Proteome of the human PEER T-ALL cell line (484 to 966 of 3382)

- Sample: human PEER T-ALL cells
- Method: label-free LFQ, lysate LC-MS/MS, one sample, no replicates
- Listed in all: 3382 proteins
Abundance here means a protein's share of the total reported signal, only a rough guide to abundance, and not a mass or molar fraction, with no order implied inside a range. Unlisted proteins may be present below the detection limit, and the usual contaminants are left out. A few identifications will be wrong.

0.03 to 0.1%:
symbol,accession,protein name
ACADM,P11310,"Medium-chain specific acyl-CoA dehydrogenase, mitochondrial"
ACIN1,Q9UKV3,Apoptotic chromatin condensation inducer in the nucleus
ACO2,Q99798,"Aconitate hydratase, mitochondrial"
ADAR,P55265,Double-stranded RNA-specific adenosine deaminase
ALDH18A1,P54886,Delta-1-pyrroline-5-carboxylate synthase
ALDH9A1,P49189,4-trimethylaminobutyraldehyde dehydrogenase
ATP5F1C,P36542,"ATP synthase F(1) complex subunit gamma, mitochondrial"
ATP5PB,P24539,"ATP synthase peripheral stalk subunit b, mitochondrial"
ATP5PD,O75947,"ATP synthase peripheral stalk subunit d, mitochondrial"
CAPRIN1,Q14444,Caprin-1
CKAP5,Q14008,Cytoskeleton-associated protein 5
COPB1,P53618,Coatomer subunit beta
COX4I1,P13073,"Cytochrome c oxidase subunit 4 isoform 1, mitochondrial"
CTSD,P07339,Cathepsin D
DDX46,Q7L014,Probable ATP-dependent RNA helicase DDX46
DECR1,Q16698,"2,4-dienoyl-CoA reductase [(3E)-enoyl-CoA-producing], mitochondrial"
ECH1,Q13011,"Delta(3,5)-Delta(2,4)-dienoyl-CoA isomerase, mitochondrial"
EIF3F,O00303,Eukaryotic translation initiation factor 3 subunit F
EIF4H,Q15056,Eukaryotic translation initiation factor 4H
EIF5B,O60841,Eukaryotic translation initiation factor 5B
EPB41L2,O43491,Band 4.1-like protein 2
ERO1A/ERO1B,Q96HE7,ERO1-like protein alpha
FARSB,Q9NSD9,Phenylalanine--tRNA ligase beta subunit
FDPS,P14324,Farnesyl pyrophosphate synthase
FERMT3,Q86UX7,Fermitin family homolog 3
FKBP1A,P62942,Peptidyl-prolyl cis-trans isomerase FKBP1A
FKBP5,Q13451,Peptidyl-prolyl cis-trans isomerase FKBP5
GLO1,Q04760,Lactoylglutathione lyase
H1-4/H1-1/H1-6,P10412,Histone H1.4
HAT1,O14929,Histone acetyltransferase type B catalytic subunit
HDGF,P51858,Hepatoma-derived growth factor
HP1BP3,Q5SSJ5,Heterochromatin protein 1-binding protein 3
HPRT1,P00492,Hypoxanthine-guanine phosphoribosyltransferase
HSP90AB2P,Q58FF8,Putative heat shock protein HSP 90-beta 2
HUWE1,Q7Z6Z7,E3 ubiquitin-protein ligase HUWE1
KHDRBS1/KHDRBS2,Q07666,"KH domain-containing, RNA-binding, signal transduction-associated protein 1"
LMAN1,P49257,Protein ERGIC-53
LRRC59,Q96AG4,Leucine-rich repeat-containing protein 59
LTA4H,P09960,Leukotriene A-4 hydrolase
MTA2,O94776,Metastasis-associated protein MTA2
NAPA/NAPB,P54920,Alpha-soluble NSF attachment protein
NOP58,Q9Y2X3,Nucleolar protein 58
NUTF2,P61970,Nuclear transport factor 2
PCMT1,P22061,Protein-L-isoaspartate(D-aspartate) O-methyltransferase
PDS5A,Q29RF7,Sister chromatid cohesion protein PDS5 homolog A
PNP,P00491,Purine nucleoside phosphorylase
PPM1G,O15355,Protein phosphatase 1G
PSMC1,P62191,26S proteasome regulatory subunit 4
PSMC4,P43686,26S proteasome regulatory subunit 6B
PSMC5,P62195,26S proteasome regulatory subunit 8
PSMD6,Q15008,26S proteasome non-ATPase regulatory subunit 6
RAB1B/RAB1C,Q9H0U4,Ras-related protein Rab-1B
RANBP2/RGPD5/RGPD4,P49792,E3 SUMO-protein ligase RanBP2
RBM8A,Q9Y5S9,RNA-binding protein 8A
RNH1,P13489,Ribonuclease inhibitor
RNPEP,Q9H4A4,Aminopeptidase B
RPL13A/RPL13AP3,P40429,Large ribosomal subunit protein uL13
RPL24,P83731,Large ribosomal subunit protein eL24
RPL26,P61254,Large ribosomal subunit protein uL24
RPL38,P63173,Large ribosomal subunit protein eL38
RPS10/RPS10P5,P46783,Small ribosomal subunit protein eS10
RPS17,P08708,Small ribosomal subunit protein eS17
RPS5,P46782,Small ribosomal subunit protein uS7
RPS7,P62081,Small ribosomal subunit protein eS7
SAE1,Q9UBE0,SUMO-activating enzyme subunit 1
SAFB,Q15424,Scaffold attachment factor B1
SALL2,Q9Y467,Sal-like protein 2
SDHA,P31040,"Succinate dehydrogenase [ubiquinone] flavoprotein subunit, mitochondrial"
SERBP1,Q8NC51,SERPINE1 mRNA-binding protein 1
SF3A3,Q12874,Splicing factor 3A subunit 3
SLIRP,Q9GZT3,"SRA stem-loop-interacting RNA-binding protein, mitochondrial"
SMC2,O95347,Structural maintenance of chromosomes protein 2
SMC3,Q9UQE7,Structural maintenance of chromosomes protein 3
SRRM2,Q9UQ35,Serine/arginine repetitive matrix protein 2
SRSF2,Q01130,Serine/arginine-rich splicing factor 2
SRSF6,Q13247,Serine/arginine-rich splicing factor 6
STAT3,P40763,Signal transducer and activator of transcription 3
TES,Q9UGI8,Testin
THRAP3,Q9Y2W1,Thyroid hormone receptor-associated protein 3
TOP2B,Q02880,DNA topoisomerase 2-beta
TPP2,P29144,Tripeptidyl-peptidase 2
U2AF2,P26368,Splicing factor U2AF 65 kDa subunit
UBA2,Q9UBT2,SUMO-activating enzyme subunit 2
UBE2I,P63279,SUMO-conjugating enzyme UBC9
UHRF1,Q96T88,E3 ubiquitin-protein ligase UHRF1
YWHAG,P61981,14-3-3 protein gamma
YWHAH,Q04917,14-3-3 protein eta

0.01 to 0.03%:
gene name,accession,protein
ABCF1,Q8NE71,ATP-binding cassette sub-family F member 1
ABHD14B,Q96IU4,Putative protein-lysine deacylase ABHD14B
ACAT1,P24752,"Acetyl-CoA acetyltransferase, mitochondrial"
ACAT2,Q9BWD1,"Acetyl-CoA acetyltransferase, cytosolic"
ACO1/PDE2A,P21399,Cytoplasmic aconitate hydratase
ACTL6A/ACTL6B,O96019,Actin-like protein 6A
ADSL,P30566,Adenylosuccinate lyase
ADSS2/ADSS1,P30520,Adenylosuccinate synthetase isozyme 2
AGPS,O00116,"Alkyldihydroxyacetonephosphate synthase, peroxisomal"
AHNAK,Q09666,Neuroblast differentiation-associated protein AHNAK
AHSA1,O95433,Activator of 90 kDa heat shock protein ATPase homolog 1
AIFM1,O95831,"Apoptosis-inducing factor 1, mitochondrial"
AIP,O00170,AH receptor-interacting protein
AKR7A2/AKR7L/AKR7A3,O43488,Aflatoxin B1 aldehyde reductase member 2
ANP32E,Q9BTT0,Acidic leucine-rich nuclear phosphoprotein 32 family member E
ANXA11/ANXA13,P50995,Annexin A11
ANXA7,P20073,Annexin A7
AP2B1,P63010,AP-2 complex subunit beta
APEH,P13798,Acylamino-acid-releasing enzyme
API5,Q9BZZ5,Apoptosis inhibitor 5
APRT,P07741,Adenine phosphoribosyltransferase
ARCN1,P48444,Coatomer subunit delta
ARHGEF2,Q92974,Rho guanine nucleotide exchange factor 2
ARID1A,O14497,AT-rich interactive domain-containing protein 1A
ARPC4,P59998,Actin-related protein 2/3 complex subunit 4
ARPC5,O15511,Actin-related protein 2/3 complex subunit 5
ATAD3A/ATAD3C,Q9NVI7,ATPase family AAA domain-containing protein 3A
ATP1B3,P54709,Sodium/potassium-transporting ATPase subunit beta-3
ATP2A2/ATP2A1,P16615,Sarcoplasmic/endoplasmic reticulum calcium ATPase 2
ATP2A3,Q93084,Sarcoplasmic/endoplasmic reticulum calcium ATPase 3
ATP5F1D,P30049,"ATP synthase F(1) complex subunit delta, mitochondrial"
ATP5PF,P18859,"ATP synthase peripheral stalk subunit F6, mitochondrial"
ATP6V1A,P38606,V-type proton ATPase catalytic subunit A
ATXN2L,Q8WWM7,Ataxin-2-like protein
BAG6,P46379,Large proline-rich protein BAG6
BAZ1B,Q9UIG0,Tyrosine-protein kinase BAZ1B
BCAP31,P51572,B-cell receptor-associated protein 31
BCLAF1,Q9NYF8,Bcl-2-associated transcription factor 1
BDH2,Q9BUT1,Dehydrogenase/reductase SDR family member 6
BLMH,Q13867,Bleomycin hydrolase
BOLA2,Q9H3K6,BolA-like protein 2
BSG,P35613,Basigin
BTF3,P20290,Transcription factor BTF3
CALU,O43852,Calumenin
CAPN1,P07384,Calpain-1 catalytic subunit
CAPZA2,P47755,F-actin-capping protein subunit alpha-2
CARHSP1,Q9Y2V2,Calcium-regulated heat-stable protein 1
CASP3,P42574,Caspase-3
CAT,P04040,Catalase
CBX1,P83916,Chromobox protein homolog 1
CCAR1,Q8IX12,Cell division cycle and apoptosis regulator protein 1
CD99,P14209,CD99 antigen
CDC37,Q16543,Hsp90 co-chaperone Cdc37
CDC42/RHOJ/RHOQ,P60953,Cell division control protein 42 homolog
CDC5L,Q99459,Cell division cycle 5-like protein
CDK6,Q00534,Cyclin-dependent kinase 6
CDV3,Q9UKY7,Protein CDV3 homolog
CHCHD2,Q9Y6H1,Coiled-coil-helix-coiled-coil-helix domain-containing protein 2
CHERP,Q8IWX8,Calcium homeostasis endoplasmic reticulum protein
CHORDC1,Q9UHD1,Cysteine and histidine-rich domain-containing protein 1
CLNS1A,P54105,Methylosome subunit pICln
CNDP2,Q96KP4,Cytosolic non-specific dipeptidase
CNN2,Q99439,Calponin-2
COPE,O14579,Coatomer subunit epsilon
COPG1,Q9Y678,Coatomer subunit gamma-1
COPS4,Q9BT78,COP9 signalosome complex subunit 4
COPS6,Q7L5N1,COP9 signalosome complex subunit 6
COX5A,P20674,"Cytochrome c oxidase subunit 5A, mitochondrial"
COX5B,P10606,"Cytochrome c oxidase subunit 5B, mitochondrial"
COX6B1,P14854,Cytochrome c oxidase subunit 6B1
COX6C,P09669,Cytochrome c oxidase subunit 6C
CPNE1,Q99829,Copine-1
CPNE3/CPNE8/CPNE5/…,O75131,Copine-3
CPSF6,Q16630,Cleavage and polyadenylation specificity factor subunit 6
CPT1A,P50416,"Carnitine O-palmitoyltransferase 1, liver isoform"
CSK,P41240,Tyrosine-protein kinase CSK
CSNK2B,P67870,Casein kinase II subunit beta
CSRP1,P21291,Cysteine and glycine-rich protein 1
CSTB,P04080,Cystatin-B
CTSC,P53634,Dipeptidyl peptidase 1
CYB5B,O43169,Cytochrome b5 type B
CYFIP2,Q96F07,Cytoplasmic FMR1-interacting protein 2
CYRIB,Q9NUQ9,CYFIP-related Rac1 interactor B
DAZAP1,Q96EP5,DAZ-associated protein 1
DBN1,Q16643,Drebrin
DBNL,Q9UJU6,Drebrin-like protein
DCK,P27707,Deoxycytidine kinase
DCTN1,Q14203,Dynactin subunit 1
DCTN2,Q13561,Dynactin subunit 2
DDOST,P39656,Dolichyl-diphosphooligosaccharide--protein glycosyltransferase 48 kDa subunit
DDT/DDTL,P30046,D-dopachrome decarboxylase
DDX18,Q9NVP1,ATP-dependent RNA helicase DDX18
DDX19A/DDX19B/DDX25,Q9NUU7,ATP-dependent RNA helicase DDX19A
DDX42,Q86XP3,ATP-dependent RNA helicase DDX42
DEK,P35659,Protein DEK
DIAPH1,O60610,Protein diaphanous homolog 1
DKC1,O60832,H/ACA ribonucleoprotein complex subunit DKC1
DLAT,P10515,"Dihydrolipoyllysine-residue acetyltransferase component of pyruvate dehydrogenase complex, mitochondrial"
DLD,P09622,"Dihydrolipoyl dehydrogenase, mitochondrial"
DLST,P36957,"Dihydrolipoyllysine-residue succinyltransferase component of 2-oxoglutarate dehydrogenase complex, mitochondrial"
DNAJC8,O75937,DnaJ homolog subfamily C member 8
DNAJC9,Q8WXX5,DnaJ homolog subfamily C member 9
DNM2,P50570,Dynamin-2
DOCK8,Q8NF50,Dedicator of cytokinesis protein 8
DPP3,Q9NY33,Dipeptidyl peptidase 3
DSTN,P60981,Destrin
DYNC1I2,Q13409,Cytoplasmic dynein 1 intermediate chain 2
DYNC1LI1,Q9Y6G9,Cytoplasmic dynein 1 light intermediate chain 1
DYNLL1,P63167,"Dynein light chain 1, cytoplasmic"
DYNLL2,Q96FJ2,"Dynein light chain 2, cytoplasmic"
ECHS1,P30084,"Enoyl-CoA hydratase, mitochondrial"
ECI2,O75521,Enoyl-CoA delta isomerase 2
EDC4,Q6P2E9,Enhancer of mRNA-decapping protein 4
EHD1,Q9H4M9,EH domain-containing protein 1
EIF1AY,O14602,"Eukaryotic translation initiation factor 1A, Y-chromosomal"
EIF2A,Q9BY44,Eukaryotic translation initiation factor 2A
EIF2S2,P20042,Eukaryotic translation initiation factor 2 subunit 2
EIF3G,O75821,Eukaryotic translation initiation factor 3 subunit G
EIF3H,O15372,Eukaryotic translation initiation factor 3 subunit H
EIF3J,O75822,Eukaryotic translation initiation factor 3 subunit J
EIF3K,Q9UBQ5,Eukaryotic translation initiation factor 3 subunit K
EIF3M,Q7L2H7,Eukaryotic translation initiation factor 3 subunit M
EIF4B,P23588,Eukaryotic translation initiation factor 4B
EIF4E,P06730,Eukaryotic translation initiation factor 4E
EIF4G2,P78344,Eukaryotic translation initiation factor 4 gamma 2
EIF5,P55010,Eukaryotic translation initiation factor 5
EIF6,P56537,Eukaryotic translation initiation factor 6
ELMO1,Q92556,Engulfment and cell motility protein 1
ELOB,Q15370,Elongin-B
ELOC,Q15369,Elongin-C
ERP29,P30040,Endoplasmic reticulum resident protein 29
ESYT1,Q9BSJ8,Extended synaptotagmin-1
ETF1,P62495,Eukaryotic peptide chain release factor subunit 1
ETFA,P13804,"Electron transfer flavoprotein subunit alpha, mitochondrial"
ETHE1,O95571,"Persulfide dioxygenase ETHE1, mitochondrial"
EZR,P15311,Ezrin
FAM98B,Q52LJ0,Protein FAM98B
FARSA,Q9Y285,Phenylalanine--tRNA ligase alpha subunit
FAU,P62861,Ubiquitin-like FUBI-ribosomal protein eS30 fusion protein
FLNB,O75369,Filamin-B
FXR1,P51114,RNA-binding protein FXR1
G3BP2,Q9UN86,Ras GTPase-activating protein-binding protein 2
GATAD2B,Q8WXI9,Transcriptional repressor p66-beta
GFPT1,Q06210,Glutamine--fructose-6-phosphate aminotransferase [isomerizing] 1
GLOD4,Q9HC38,Glyoxalase domain-containing protein 4
GLRX,P35754,Glutaredoxin-1
GLRX3,O76003,Glutaredoxin-3
GLS,O94925,"Glutaminase kidney isoform, mitochondrial"
GNB2,P62879,Guanine nucleotide-binding protein G(I)/G(S)/G(T) subunit beta-2
GOT1,P17174,"Aspartate aminotransferase, cytoplasmic"
GRB2,P62993,Growth factor receptor-bound protein 2
GRSF1,Q12849,G-rich sequence factor 1
GSR,P00390,"Glutathione reductase, mitochondrial"
GSS,P48637,Glutathione synthetase
GSTO1,P78417,Glutathione S-transferase omega-1
H1-10,Q92522,Histone H1.10
H1-3,P16402,Histone H1.3
HARS1,P12081,"Histidine--tRNA ligase, cytoplasmic"
HCFC1,P51610,Host cell factor 1
HCLS1,P14317,Hematopoietic lineage cell-specific protein
HK1/HKDC1,P19367,Hexokinase-1
HLA-B,P01889,"HLA class I histocompatibility antigen, B alpha chain"
HMGA1,P17096,High mobility group protein HMG-I/HMG-Y
HMGB3,O15347,High mobility group protein B3
HMGCS1/HMGCS2,Q01581,"Hydroxymethylglutaryl-CoA synthase, cytoplasmic"
HNRNPAB,Q99729,Heterogeneous nuclear ribonucleoprotein A/B
HSPA1B/HSPA1A,P0DMV9,Heat shock 70 kDa protein 1B
IDH1,O75874,Isocitrate dehydrogenase [NADP] cytoplasmic
IFI16,Q16666,Gamma-interferon-inducible protein 16
IGF2BP3,O00425,Insulin-like growth factor 2 mRNA-binding protein 3
IGF2R,P11717,Cation-independent mannose-6-phosphate receptor
IPO7,O95373,Importin-7
ITGAL,P20701,Integrin alpha-L
ITGB1,P05556,Integrin beta-1
ITGB2,P05107,Integrin beta-2
ITM2A,O43736,Integral membrane protein 2A
JPT1,Q9UK76,Jupiter microtubule associated homolog 1
KDM1A,O60341,Lysine-specific histone demethylase 1A
KIF11,P52732,Kinesin-like protein KIF11
KIF5B,P33176,Kinesin-1 heavy chain
KPNA2,P52292,Importin subunit alpha-1
KTN1/MARF1,Q86UP2,Kinectin
LBR,Q14739,Delta(14)-sterol reductase LBR
LCK,P06239,Tyrosine-protein kinase Lck
LEF1/TCF7L2,Q9UJU2,Lymphoid enhancer-binding factor 1
LIG1,P18858,DNA ligase 1
LMNB2,Q03252,Lamin-B2
LONP1,P36776,"Lon protease homolog, mitochondrial"
LRRC47,Q8N1G4,Leucine-rich repeat-containing protein 47
LRRFIP1,Q32MZ4,Leucine-rich repeat flightless-interacting protein 1
LSM2,Q9Y333,U6 snRNA-associated Sm-like protein LSm2
MACF1,Q9UPN3,"Microtubule-actin cross-linking factor 1, isoforms 1/2/3/4/5"
MAGOHB,Q96A72,Protein mago nashi homolog 2
MANF,P55145,Mesencephalic astrocyte-derived neurotrophic factor
MAP2K2,P36507,Dual specificity mitogen-activated protein kinase kinase 2
MAP4,P27816,Microtubule-associated protein 4
MAPK1,P28482,Mitogen-activated protein kinase 1
MAPK14,Q16539,Mitogen-activated protein kinase 14
MARCKSL1,P49006,MARCKS-related protein
MAT2B,Q9NZL9,Methionine adenosyltransferase 2 subunit beta
ME2,P23368,"NAD-dependent malic enzyme, mitochondrial"
METAP1,P53582,Methionine aminopeptidase 1
MPP1,Q00013,55 kDa erythrocyte membrane protein
MPRIP,Q6WCQ1,Myosin phosphatase Rho-interacting protein
MTPN,P58546,Myotrophin
MTREX,P42285,Exosome RNA helicase MTR4
MYL3,P08590,Myosin light chain 3
MZB1,Q8WU39,Marginal zone B- and B1-cell-specific protein
NAA10/NAA11,P41227,N-alpha-acetyltransferase 10
NAMPT,P43490,Nicotinamide phosphoribosyltransferase
NAP1L4,Q99733,Nucleosome assembly protein 1-like 4
NAT10,Q9H0A0,RNA cytidine acetyltransferase
NCAPD2,Q15021,Condensin complex subunit 1
NOP2,P46087,28S rRNA (cytosine(4447)-C(5))-methyltransferase
NPEPPS/NPEPPSL1,P55786,Puromycin-sensitive aminopeptidase
NSFL1C,Q9UNZ2,NSFL1 cofactor p47
NSUN2,Q08J23,RNA cytosine C(5)-methyltransferase NSUN2
NUDT5,Q9UKK9,ADP-sugar pyrophosphatase
NUP155,O75694,Nuclear pore complex protein Nup155
NUP50,Q9UKX7,Nuclear pore complex protein Nup50
NUP93,Q8N1F7,Nuclear pore complex protein Nup93
OTUB1,Q96FW1,Ubiquitin thioesterase OTUB1
OXCT1/OXCT2,P55809,"Succinyl-CoA:3-ketoacid coenzyme A transferase 1, mitochondrial"
PABPC4/PABPC4L,Q13310,Polyadenylate-binding protein 4
PABPN1/BCL2L2/PABPN1L,Q86U42,Polyadenylate-binding protein 2
PAFAH1B1,P43034,Platelet-activating factor acetylhydrolase IB subunit beta
PAFAH1B3,Q15102,Platelet-activating factor acetylhydrolase IB subunit alpha1
PAPSS1,O43252,Bifunctional 3'-phosphoadenosine 5'-phosphosulfate synthase 1
PDCD5,O14737,Programmed cell death protein 5
PDHA1/PDHA2,P08559,"Pyruvate dehydrogenase E1 component subunit alpha, somatic form, mitochondrial"
PDHB,P11177,"Pyruvate dehydrogenase E1 component subunit beta, mitochondrial"
PDS5B,Q9NTI5,Sister chromatid cohesion protein PDS5 homolog B
PEPD,P12955,Xaa-Pro dipeptidase
PFKL,P17858,"ATP-dependent 6-phosphofructokinase, liver type"
PGAM5,Q96HS1,"Serine/threonine-protein phosphatase PGAM5, mitochondrial"
PGLS,O95336,6-phosphogluconolactonase
PGM1,P36871,Phosphoglucomutase-1
PGM2,Q96G03,Phosphopentomutase
PHF5A,Q7RTV0,PHD finger-like domain-containing protein 5A
PHF6,Q8IWS0,PHD finger protein 6
PIN1/PIN1P1,Q13526,Peptidyl-prolyl cis-trans isomerase NIMA-interacting 1
PITPNB,P48739,Phosphatidylinositol transfer protein beta isoform
PML,P29590,Protein PML
PNN,Q9H307,Pinin
POLR2B,P30876,DNA-directed RNA polymerase II subunit RPB2
PPA2,Q9H2U2,"Inorganic pyrophosphatase 2, mitochondrial"
PPP1R12A/PPP1R12B,O14974,Protein phosphatase 1 regulatory subunit 12A
PPP5C,P53041,Serine/threonine-protein phosphatase 5
PRDX4,Q13162,Peroxiredoxin-4
PRDX5,P30044,"Peroxiredoxin-5, mitochondrial"
PRKAR1A,P10644,cAMP-dependent protein kinase type I-alpha regulatory subunit
PRMT5,O14744,Protein arginine N-methyltransferase 5
PRPF40A/PRPF40B,O75400,Pre-mRNA-processing factor 40 homolog A
PRPF6,O94906,Pre-mRNA-processing factor 6
PRRC2C,Q9Y520,Protein PRRC2C
PSIP1,O75475,PC4 and SFRS1-interacting protein
PSMB2,P49721,Proteasome subunit beta type-2
PSMB3,P49720,Proteasome subunit beta type-3
PSMB8,P28062,Proteasome subunit beta type-8
PSMC3,P17980,26S proteasome regulatory subunit 6A
PSMC6,P62333,26S proteasome regulatory subunit 10B
PSMD10,O75832,26S proteasome non-ATPase regulatory subunit 10
PSMD12,O00232,26S proteasome non-ATPase regulatory subunit 12
PSMD14,O00487,26S proteasome non-ATPase regulatory subunit 14
PSMD4,P55036,26S proteasome non-ATPase regulatory subunit 4
PSMD7,P51665,26S proteasome non-ATPase regulatory subunit 7
PSMD8,P48556,26S proteasome non-ATPase regulatory subunit 8
PSME3,P61289,Proteasome activator complex subunit 3
PSPC1,Q8WXF1,Paraspeckle component 1
PTPN6,P29350,Tyrosine-protein phosphatase non-receptor type 6
RAB5C,P51148,Ras-related protein Rab-5C
RAB6A/RAB6B/RAB6C,P20340,Ras-related protein Rab-6A
RAC2,P15153,Ras-related C3 botulinum toxin substrate 2
RAE1,P78406,mRNA export factor RAE1
RALY,Q9UKM9,RNA-binding protein Raly
RANGAP1,P46060,Ran GTPase-activating protein 1
RAP1GDS1,P52306,Rap1 GTPase-GDP dissociation stimulator 1
RBM25,P49756,RNA-binding protein 25
RBM3,P98179,RNA-binding protein 3
RBM39,Q14498,RNA-binding protein 39
RECQL,P46063,ATP-dependent DNA helicase Q1
RFC2,P35250,Replication factor C subunit 2
RFC4,P35249,Replication factor C subunit 4
RFC5,P40937,Replication factor C subunit 5
RPA2,P15927,Replication protein A 32 kDa subunit
RPA3,P35244,Replication protein A 14 kDa subunit
RPL19,P84098,Large ribosomal subunit protein eL19
RPL27A,P46776,Large ribosomal subunit protein uL15
RPL28,P46779,Large ribosomal subunit protein eL28
RPL29,P47914,Large ribosomal subunit protein eL29
RPL31,P62899,Large ribosomal subunit protein eL31
RPL34,P49207,Large ribosomal subunit protein eL34
RPL35A,P18077,Large ribosomal subunit protein eL33
RPL36A/RPL36AL,P83881,Large ribosomal subunit protein eL42
RPL37A/RPL37AP8,P61513,Large ribosomal subunit protein eL43
RPLP1,P05386,Large ribosomal subunit protein P1
RPS15,P62841,Small ribosomal subunit protein uS19
RPS23,P62266,Small ribosomal subunit protein uS12
RPS24,P62847,Small ribosomal subunit protein eS24
RPS27,P42677,Small ribosomal subunit protein eS27
RPS29,P62273,Small ribosomal subunit protein uS14
RSL1D1,O76021,Ribosomal L1 domain-containing protein 1
RTN4,Q9NQC3,Reticulon-4
RTRAF,Q9Y224,"RNA transcription, translation and transport factor protein"
SAR1A,Q9NR31,Small COPII coat GTPase SAR1A
SARNP,P82979,SAP domain-containing ribonucleoprotein
SARS1,P49591,"Serine--tRNA ligase, cytoplasmic"
SART3,Q15020,"Spliceosome associated factor 3, U4/U6 recycling protein"
SASH3,O75995,SAM and SH3 domain-containing protein 3
SCP2,P22307,Sterol carrier protein 2
SEC13,P55735,Protein SEC13 homolog
SEC31A,O94979,Protein transport protein Sec31A
SEPTIN1,Q8WYJ6,Septin-1
SERPINB1,P30740,Leukocyte elastase inhibitor
SF1,Q15637,Splicing factor 1
SGTA,O43765,Small glutamine-rich tetratricopeptide repeat-containing protein alpha
SH3BGRL,O75368,Adapter SH3BGRL
SH3BGRL3,Q9H299,SH3 domain-binding glutamic acid-rich-like protein 3
SHMT1,P34896,"Serine hydroxymethyltransferase, cytosolic"
SKP1,P63208,S-phase kinase-associated protein 1
SLC25A6,P12236,ADP/ATP translocase 3
SMARCA4,P51532,SWI/SNF-related matrix-associated actin-dependent regulator of chromatin subfamily A member 4
SMARCE1,Q969G3,SWI/SNF-related matrix-associated actin-dependent regulator of chromatin subfamily E member 1
SMC4,Q9NTJ3,Structural maintenance of chromosomes protein 4
SMIM24,O75264,Small integral membrane protein 24
SMU1,Q2TAY7,WD40 repeat-containing protein SMU1
SNRNP40,Q96DI7,U5 small nuclear ribonucleoprotein 40 kDa protein
SNRPA1,P09661,U2 small nuclear ribonucleoprotein A'
SNRPC,P09234,U1 small nuclear ribonucleoprotein C
SNRPE,P62304,Small nuclear ribonucleoprotein E
SNX1,Q13596,Sorting nexin-1
SORD,Q00796,Sorbitol dehydrogenase
SRI,P30626,Sorcin
SRP14,P37108,Signal recognition particle 14 kDa protein
SRP72,O76094,Signal recognition particle subunit SRP72
SRP9,P49458,Signal recognition particle 9 kDa protein
SRRT,Q9BXP5,Serrate RNA effector molecule homolog
SRSF5,Q13243,Serine/arginine-rich splicing factor 5
SRSF9,Q13242,Serine/arginine-rich splicing factor 9
SSBP1,Q04837,"Single-stranded DNA-binding protein, mitochondrial"
STAT1,P42224,Signal transducer and activator of transcription 1-alpha/beta
STOML2,Q9UJZ1,"Stomatin-like protein 2, mitochondrial"
STT3B,Q8TCJ2,Dolichyl-diphosphooligosaccharide--protein glycosyltransferase subunit STT3B
SUGT1,Q9Y2Z0,Protein SGT1 homolog
SUMO1,P63165,Small ubiquitin-related modifier 1
SUMO2/SUMO4/SUMO3,P61956,Small ubiquitin-related modifier 2
SUPT5H,O00267,Transcription elongation factor SPT5
TAF15,Q92804,TATA-binding protein-associated factor 2N
TARDBP,Q13148,TAR DNA-binding protein 43
TCEA1,P23193,Transcription elongation factor A protein 1
TCERG1,O14776,Transcription elongation regulator 1
TECR,Q9NZ01,Very-long-chain enoyl-CoA reductase
TFAM,Q00059,"Transcription factor A, mitochondrial"
TMED10,P49755,Transmembrane emp24 domain-containing protein 10
TMOD3/TMOD1,Q9NYL9,Tropomodulin-3
TMX1,Q9H3N1,Thioredoxin-related transmembrane protein 1
TNPO1,Q92973,Transportin-1
TOMM70,O94826,Mitochondrial import receptor subunit TOM70
TPM2,P07951,Tropomyosin beta chain
TPX2,Q9ULW0,Targeting protein for Xklp2
TRA2B,P62995,Transformer-2 protein homolog beta
TRIM25,Q14258,E3 ubiquitin/ISG15 ligase TRIM25
TSN,Q15631,Translin
TTLL12,Q14166,Tubulin--tyrosine ligase-like protein 12
TUBA1A/TUBA3E,Q71U36,Tubulin alpha-1A chain
TUBA1C,Q9BQE3,Tubulin alpha-1C chain
TWF2,Q6IBS0,Twinfilin-2
TXN,P10599,Thioredoxin
TXNDC17,Q9BRA2,Thioredoxin domain-containing protein 17
TXNDC5,Q8NBS9,Thioredoxin domain-containing protein 5
TXNL1,O43396,Thioredoxin-like protein 1
TXNRD1,Q16881,"Thioredoxin reductase 1, cytoplasmic"
TYMS,P04818,Thymidylate synthase
U2AF1/U2AF1L4,Q01081,Splicing factor U2AF 35 kDa subunit
U2SURP,O15042,U2 snRNP-associated SURP motif-containing protein
UBA6,A0AVT1,Ubiquitin-like modifier-activating enzyme 6
UBAP2L,Q14157,Ubiquitin-associated protein 2-like
UBE2L3,P68036,Ubiquitin-conjugating enzyme E2 L3
UBE2V1,Q13404,Ubiquitin-conjugating enzyme E2 variant 1
UBR4,Q5T4S7,E3 ubiquitin-protein ligase UBR4
UBTF,P17480,Nucleolar transcription factor 1
UCHL5,Q9Y5K5,Ubiquitin carboxyl-terminal hydrolase isozyme L5
UQCRC1,P31930,"Cytochrome b-c1 complex subunit 1, mitochondrial"
UQCRC2,P22695,"Cytochrome b-c1 complex subunit 2, mitochondrial"
USO1/DENND4C,O60763,General vesicular transport factor p115
USP5,P45974,Ubiquitin carboxyl-terminal hydrolase 5
VAPA,Q9P0L0,Vesicle-associated membrane protein-associated protein A
VAT1,Q99536,Synaptic vesicle membrane protein VAT-1 homolog
VPS13C,Q709C8,Intermembrane lipid transfer protein VPS13C
VPS35,Q96QK1,Vacuolar protein sorting-associated protein 35
WDR77,Q9BQA1,Methylosome protein WDR77
WDR82,Q6UXN9,WD repeat-containing protein 82
XPNPEP1,Q9NQW7,Xaa-Pro aminopeptidase 1
XPO5,Q9HAV4,Exportin-5
XRN2,Q9H0D6,5'-3' exoribonuclease 2
ZFR,Q96KR1,Zinc finger RNA-binding protein